Title: CG5171-RC (Trehalose 6-phosphate phosphatase), Drosophila melanogaster

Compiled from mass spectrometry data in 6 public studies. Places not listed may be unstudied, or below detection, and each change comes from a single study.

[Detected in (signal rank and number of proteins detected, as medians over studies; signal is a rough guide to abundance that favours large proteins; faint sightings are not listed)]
prepupa — no. 690 of 6900 (1 study)
whole body — no. 1200 of 4300 (2 studies)
head — no. 2200 of 5800 (2 studies, 1800 to 2700)
larva — no. 2100 of 5000 (1 study)
testis — no. 3900 of 5700 (1 study)

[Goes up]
indirect flight muscles of adult Drosophila melanogaster; salm knockdown vs wild type: 3x (n=2)

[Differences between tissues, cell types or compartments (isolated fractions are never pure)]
Drosophila melanogaster; jump muscle vs flight muscle: 6.1x higher (n=2)